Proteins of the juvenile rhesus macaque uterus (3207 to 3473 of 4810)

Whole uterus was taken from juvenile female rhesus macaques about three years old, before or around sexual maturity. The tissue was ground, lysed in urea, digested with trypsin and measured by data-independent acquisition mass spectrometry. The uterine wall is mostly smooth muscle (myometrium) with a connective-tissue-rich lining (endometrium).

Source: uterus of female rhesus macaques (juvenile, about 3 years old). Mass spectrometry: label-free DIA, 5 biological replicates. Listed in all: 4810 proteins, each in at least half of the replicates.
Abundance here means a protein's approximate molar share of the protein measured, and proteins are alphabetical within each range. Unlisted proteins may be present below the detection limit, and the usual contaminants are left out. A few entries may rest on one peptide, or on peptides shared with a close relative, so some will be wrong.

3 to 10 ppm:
- A0A0A0MQ66
- A0A1D5Q052
- A0A1D5Q108
- A0A1D5Q145
- A0A1D5Q197
- A0A1D5Q4P4
- A0A1D5Q761
- A0A1D5Q7E8
- A0A1D5Q7S9
- A0A1D5Q932
- A0A1D5QB24
- A0A1D5QDY6
- A0A1D5QEA3
- A0A1D5QFG2
- A0A1D5QL73
- A0A1D5QMS5
- A0A1D5QQB7
- A0A1D5QTV6
- A0A1D5QW18
- A0A1D5QWA3
- A0A1D5QWC7
- A0A1D5QZU9
- A0A1D5QZV7
- A0A1D5R428
- A0A1D5R4U3
- A0A1D5R5Z3
- A0A1D5R7Q3
- A0A1D5RAX2
- A0A1D5RH88
- ADAMTSL4 ADAMTS like 4 [F7BLA5]
- AGO3 Protein argonaute-3 [F7H586]
- ALDH1A3 Aldehyde dehydrogenase 1 family member A3 [F7H3Z0]
- ARFGAP2 ADP-ribosylation factor GTPase-activating protein 2 [A0A1D5Q9W7]
- ARHGAP18 Rho GTPase-activating protein 18 [F6W8H8]
- ARHGEF2 Rho guanine nucleotide exchange factor 2 [F7BYT9]
- ARID1B AT-rich interaction domain 1B [F7B475]
- ARL6IP6 ADP-ribosylation factor-like protein 6-interacting protein 6 [F7EB25]
- AS3MT Arsenite methyltransferase [A0A1D5R6R2]
- ATP6V1E1 ATPase H+ transporting V1 subunit E1 [A0A1D5Q5L0]
- ATXN10 Ataxin-10 [F7EVE9]
- AXL Tyrosine-protein kinase receptor UFO [A0A1D5Q330]
- C1H1orf50 Chromosome 1 C1orf50 homolog [F7GIR8]
- C8H8orf82 Chromosome 8 C8orf82 homolog [F6XB79]
- CALCOCO2 Calcium-binding and coiled-coil domain-containing protein 2 [A0A1D5QCK7]
- CCNY Cyclin Y [F7HHK7]
- CCS Copper chaperone for superoxide dismutase [F7FL64]
- CD14 Monocyte differentiation antigen CD14 [B3Y6B8]
- CD63 Tetraspanin [F6XET9]
- CDC34 E2 ubiquitin-conjugating enzyme [H9FMP3]
- CETP Cholesteryl ester transfer protein [F6WSG1]
- CHAMP1 Chromosome alignment-maintaining phosphoprotein 1 [G7NJP8]
- CHERP Calcium homeostasis endoplasmic reticulum protein [I2CV14]
- CISD2 CDGSH iron-sulfur domain-containing protein 2 [F6URX4]
- CLASP2 CLIP-associating protein 1 [A0A1D5QPZ1]
- CLEC11A C-type lectin domain family 11 member A [F6PPU1]
- COPZ2 Coatomer subunit zeta [F6T427]
- COQ8A Atypical kinase COQ8A, mitochondrial [F7F8M4]
- CORO2B Coronin [A0A1D5QB73]
- COX7C Cytochrome c oxidase subunit 7C, mitochondrial [A0A1D5QG74]
- CPT1A Carnitine O-palmitoyltransferase 1, liver isoform [F7GJ40]
- CRELD1 protein disulfide-isomerase [F7HJV3]
- CTNNA3 Catenin alpha-3 [F7FBX6]
- CTR9 RNA polymerase-associated protein CTR9 homolog [G7NDX3]
- CTSC Dipeptidyl peptidase 1 [H9FNY7]
- CTSS Cathepsin K [F7B4I9]
- CUL1 Cullin 1 [F6UKV3]
- DBR1 Lariat debranching enzyme [F6V8K9]
- DBT Dihydrolipoamide acetyltransferase component of pyruvate dehydrogenase complex [A0A1D5R7T4]
- DIAPH2 Diaphanous related formin 2 [F7HNB9]
- DNAJC13 DnaJ heat shock protein family (Hsp40) member C13 [A0A1D5Q805]
- DOCK11 Dedicator of cytokinesis 11 [F7D237]
- DVL2 Dishevelled segment polarity protein 2 [F7D0L2]
- DYNLT3 Dynein light chain Tctex-type 3 [F6X6W3]
- EEFSEC Selenocysteine-specific elongation factor [H9EQT0]
- EFL1 Elongation factor like GTPase 1 [F7ECF1]
- EGK_00358 Leucine zipper protein 1 [G7MHG4]
- EGK_00754 Epidermal growth factor receptor substrate 15 [G7MGZ5]
- EGK_01643 Bifunctional glutamate/proline--tRNA ligase [G7MEJ1]
- EGK_01890 Sulfhydryl oxidase [G7MF59]
- EGK_02423 Lipopolysaccharide-binding protein [G7N4V5]
- EGK_02846 Ig-like domain-containing protein [G7N3D3]
- EGK_03638 LIM zinc-binding domain-containing protein [G7N6Y9]
- EGK_03970 Acyl-CoA synthetase short-chain family member 3, mitochondrial [G7N7R5]
- EGK_05436 Exocyst complex component [G7NAB4]
- EGK_10349 Armadillo repeat-containing protein 6 [G7NNG0]
- EGK_13528 TSC22 domain family protein 4 [G7MNU6]
- EGK_13854 RRM domain-containing protein [G7MLN9]
- EGK_14564 Histone H2B [G7MR41]
- EGK_16371 OTU deubiquitinase with linear linkage specificity [F6T3W0]
- EGK_18238 trans-L-3-hydroxyproline dehydratase [G7MY16]
- EGK_18355 Papilin [G7MYL5]
- EGK_18699 Mitochondrial peptide methionine sulfoxide reductase [G7N0I9]
- EGK_18863 Transforming acidic coiled-coil-containing protein C-terminal domain-containing protein [G7MZ51]
- EGK_19207 NudC domain-containing protein 1 [G7MZY7]
- EGK_19361 Protein HGH1 homolog [G7N0B1]
- EIF2AK2 Interferon-induced, double-stranded RNA-activated protein kinase [A0A1D5QPP2]
- ELP1 Elongator complex protein 1 [F6TAF3]
- EOGT EGF domain-specific O-linked N-acetylglucosamine transferase [F7FWV8]
- EPB41L1 Erythrocyte membrane protein band 4.1 like 1 [F6PK61]
- EPHB3 Ephrin type-B receptor 3 [F7ELA0]
- EPN1 Epsin 1 [A0A1D5RGX9]
- EXOSC4 Exosome complex component RRP41 [F7DHI6]
- F6PN74
- F6RXM4
- F6SP91
- F6T7J4
- F6TNZ1
- F6UHS5
- F6VD19
- F6VTE1
- F6W1Y8
- F6W422
- F6YLF6
- F6ZLW0
- F7AGC5
- F7DTM2
- F7G4E9
- F7G5G8
- F7G828
- F7GVL8
- F7GZF7
- F7HB63 SRCR domain-containing protein
- F7HI13
- F7HPR8
- F7HS46
- FAF1 Fas associated factor 1 [F6QTM2]
- FCGRT IgG receptor FcRn large subunit p51 [F7DS92]
- FILIP1 Filamin A interacting protein 1 [F6SBM7]
- FOLH1B glutamate carboxypeptidase II [F7FA05]
- G7N397
- G7NEN3
- GABPA GA-binding protein alpha chain [F7E124]
- GALT Galactose-1-phosphate uridylyltransferase [F7HA02]
- GCLC Glutamate--cysteine ligase [F7EZ43]
- GDAP1 Ganglioside-induced differentiation-associated protein 1 [F6X699]
- GFM2 Ribosome-releasing factor 2, mitochondrial [A0A1D5RD26]
- GGH folate gamma-glutamyl hydrolase [F7E4X1]
- GIMAP8 GTPase IMAP family member 8 [F7FRE9]
- GNPNAT1 Glucosamine 6-phosphate N-acetyltransferase [F7BLF8]
- GOLIM4 Golgi integral membrane protein 4 [A0A1D5QX09]
- GRSF1 G-rich sequence factor 1 [F6WRU2]
- GSTZ1 maleylacetoacetate isomerase [A0A1D5QIL3]
- GTF2B Transcription initiation factor IIB [F7HU28]
- GTF3C3 General transcription factor 3C polypeptide 3 isoform 1 [F7F8I5]
- GUSB Beta-glucuronidase [H9FTK4]
- H9FPV3
- H9H3U9 Uncharacterized protein
- HIP1 Huntingtin-interacting protein 1 [A0A1D5QH84]
- HM13 Histocompatibility minor 13 [F7BY21]
- HPCAL1 Hippocalcin-like protein 1 [F6ZAW8]
- HS1BP3 HCLS1-binding protein 3 [F6TIE7]
- HSPBP1 Hsp70-binding protein 1 [F7H7X0]
- INPP4A Inositol polyphosphate-4-phosphatase type I A [A0A1D5RJN6]
- INPPL1 Phosphatidylinositol 3,4,5-trisphosphate 5-phosphatase 2 [H9F5V6]
- ITGA11 Integrin alpha-11 [F6XG33]
- JAM2 Junctional adhesion molecule B [H9EQL7]
- JUND Transcription factor JunD [A0A1D5R6J9]
- KIFBP Nucleolar RNA helicase 2 [F6SQP8]
- KLHDC4 Kelch domain-containing protein 4 isoform 1 [G7NPH1]
- KLHL41 Kelch-like protein 41 [F7B388]
- L1CAM Neural cell adhesion molecule L1 [F7FEV5]
- LDB3 LIM domain binding 3 [F6QFV3]
- LMAN2L Lectin, mannose binding 2 like [F7D7Z6]
- LOC100427967 Galectin [A0A1D5R3Y0]
- LOC715706 Schlafen family member 13 [F7GET4]
- LOXL1 protein-lysine 6-oxidase [F6Q5T0]
- LPCAT2 Lysophosphatidylcholine acyltransferase 2 [A0A1D5Q5F4]
- LRRC40 Leucine-rich repeat-containing protein 40 [F6T4T3]
- MAP7D1 MAP7 domain-containing protein 1 [H9FWZ1]
- MAST4 non-specific serine/threonine protein kinase [A0A1D5R156]
- MCEE Methylmalonyl-CoA epimerase, mitochondrial [A0A1D5Q5W4]
- MDK Midkine [H9FUJ0]
- METTL14 N(6)-adenosine-methyltransferase non-catalytic subunit METTL14 [F7FBI4]
- MFAP1 Microfibril associated protein 1 [G7MX16]
- MFN1 Mitofusin 1 [F6ZJ43]
- MITF Melanocyte inducing transcription factor [H9ELZ8]
- MMP14 Matrix metalloproteinase-14 [F7GFT1]
- MPDU1 Mannose-P-dolichol utilization defect 1 protein [F6ZDI5]
- MPP1 55 kDa erythrocyte membrane protein [F6W130]
- MRPL19 Large ribosomal subunit protein bL19m [G7NAG1]
- MRPL53 Large ribosomal subunit protein mL53 [G7NAE4]
- MRPS28 Mitochondrial ribosomal protein S28 [F6Z4T0]
- MSH2 DNA mismatch repair protein [F6SXQ1]
- MTCP1NB Cx9C motif-containing protein 4 [F6QM91]
- NAAA N-acylethanolamine-hydrolyzing acid amidase [F6V4H4]
- NAB2 NGFI-A binding protein 2 [F6UTW3]
- NAPRT Nicotinate phosphoribosyltransferase [F7GRT0]
- NCLN Nicalin [H9EQB1]
- NDUFS5 NADH dehydrogenase [ubiquinone] iron-sulfur protein 5 [H9FMQ9]
- NFIA Nuclear factor 1 [F6SYH5]
- NGLY1 Peptide-N(4)-(N-acetyl-beta-glucosaminyl)asparagine amidase [F6WC45]
- NHERF1 Na(+)/H(+) exchange regulatory cofactor NHE-RF1 [F6TPX1]
- NLE1 Notchless protein homolog 1 [A0A1D5R0W2]
- NRBP1 Nuclear receptor-binding protein [A0A1D5RIC5]
- NUBP2 NUBP iron-sulfur cluster assembly factor 2, cytosolic [A0A1D5RG49]
- NUP153 Nuclear pore complex protein Nup153 [F6V9A5]
- NUP62 Nuclear pore glycoprotein p62 [F6ZN69]
- OPA1 Dynamin-like GTPase OPA1, mitochondrial [A0A1D5QJA5]
- PCK2 Phosphoenolpyruvate carboxykinase [GTP], mitochondrial [F7E8L2]
- PCMTD1 Protein-L-isoaspartate O-methyltransferase domain-containing protein 1 [F7EGP9]
- PDZD11 PDZ domain-containing protein 11 [G7NRU3]
- PGGHG Protein-glucosylgalactosylhydroxylysine glucosidase [A0A1D5Q064]
- PGM2L1 Glucose 1,6-bisphosphate synthase [F7HRY0]
- PGM3 Phosphoacetylglucosamine mutase [F7FDZ2]
- PHF2 Lysine-specific demethylase PHF2 [H9FVT7]
- PHYKPL 5-phosphohydroxy-L-lysine phospho-lyase [F6XR52]
- PIP4K2A Phosphatidylinositol 5-phosphate 4-kinase type-2 alpha [F6TM02]
- PITRM1 Presequence protease, mitochondrial [F7A1F3]
- PLEKHA5 Pleckstrin homology domain containing A5 [A0A1D5R657]
- PLGRKT Plasminogen receptor with a C-terminal lysine [F7HNT6]
- PMPCA Mitochondrial-processing peptidase subunit alpha [F7DRX8]
- POGLUT1 Protein O-glucosyltransferase 1 [F7GYD9]
- POLR2H DNA-directed RNA polymerases I, II, and III subunit RPABC3 [G7MJ50]
- POLR2I DNA-directed RNA polymerase subunit [I0FFS3]
- PPP1R9B Protein phosphatase 1 regulatory subunit 9B [F7G993]
- PRPF31 U4/U6 small nuclear ribonucleoprotein Prp31 [F6X6X6]
- PRPF4 U4/U6 small nuclear ribonucleoprotein Prp4 [F6TT47]
- PSMB10 Proteasome subunit beta [G7NQ75]
- PTPRF Receptor-type tyrosine-protein phosphatase F [A0A1D5REK9]
- RABGAP1 Rab GTPase-activating protein 1 [G7NFU3]
- RAF1 RAF proto-oncogene serine/threonine-protein kinase [A0A1D5QK38]
- RFC4 Replication factor C subunit 4 [F6S9R5]
- RNF114 E3 ubiquitin-protein ligase RNF114 [A0A1D5RH24]
- ROR2 Receptor tyrosine kinase like orphan receptor 2 [F6U1X2]
- RPRD1A Regulation of nuclear pre-mRNA domain-containing protein [F6ZWD4]
- RSL1D1 Ribosomal L1 domain-containing protein 1 [A0A1D5QK61]
- S100B Protein S100 [F7ANQ9]
- SCPEP1 Carboxypeptidase [H9F6X6]
- SDCBP Syndecan binding protein [A0A1D5RI39]
- SDSL L-serine deaminase [F7BEL5]
- SHPK Sedoheptulokinase [F7E3K0]
- SLFN5 Schlafen family member 5 [F6SZU8]
- SMARCA5 SWI/SNF related, matrix associated, actin dependent regulator of chromatin, subfamily a, member 5 [F6Q1Z2]
- SMC1B Structural maintenance of chromosomes 1B [A0A1D5QPB1]
- SMNDC1 Survival of motor neuron-related-splicing factor 30 [F7CVM3]
- SON Protein SON isoform F [H9EZY7]
- SPATA20 Spermatogenesis-associated protein 20 [F7H9L9]
- STK38L non-specific serine/threonine protein kinase [F7E684]
- SUMF2 Sulfatase modifying factor 2 [A0A1D5Q203]
- SYMPK Symplekin [I0FJW9]
- TBC1D9B TBC1 domain family member 9B [F6VDB3]
- TBCEL Tubulin-specific chaperone cofactor E-like protein [F7HAJ3]
- THG1L tRNA(His) guanylyltransferase [G7MVS0]
- TIMM22 Mitochondrial import inner membrane translocase subunit TIM22 [A0A1D5RF95]
- TM9SF2 Transmembrane 9 superfamily member [G7NJJ2]
- TMED4 Transmembrane emp24 domain-containing protein 4 [F7H512]
- TNPO2 Transportin 2 [F6U5E9]
- TRIM22 Tripartite motif-containing protein 5 [B0F4M8]
- TSFM Elongation factor Ts, mitochondrial [F7HSY3]
- TSPAN9 Tetraspanin-9 [A0A1D5R977]
- UBE2O (E3-independent) E2 ubiquitin-conjugating enzyme [F7D5M6]
- UBR4 Ubiquitin protein ligase E3 component n-recognin 4 [F7H1W6]
- UBXN7 UBX domain-containing protein 7 [H9FSQ6]
- UCHL3 Ubiquitin carboxyl-terminal hydrolase [F7ETM9]
- UFL1 E3 UFM1-protein ligase 1 [A0A1D5RHV4]
- UMPS Uridine 5'-monophosphate synthase [F7H6L5]
- UNC119B Protein unc-119 homolog B [I0FGY1]
- VAC14 Protein VAC14 homolog [F6RXT2]
- VIP VIP peptides isoform 1 preproprotein [F6QKD1]
- VPS26B VPS26, retromer complex component B [A0A1D5Q748]
- VPS28 Vacuolar protein sorting-associated protein 28 homolog [F7BEJ5]
- VPS53 Vacuolar protein sorting-associated protein 53 homolog [A0A1D5R5D8]
- VPS8 Vacuolar protein sorting-associated protein 8 homolog [A0A1D5QK10]
- WASHC4 WASH complex subunit 4 [F6YM62]
- XPO7 Exportin-7 [H9EP24]
- YY1 YY1 transcription factor [A0A1D5R1Y3]
- ZC3H4 Zinc finger CCCH domain-containing protein 4 [F7GSF2]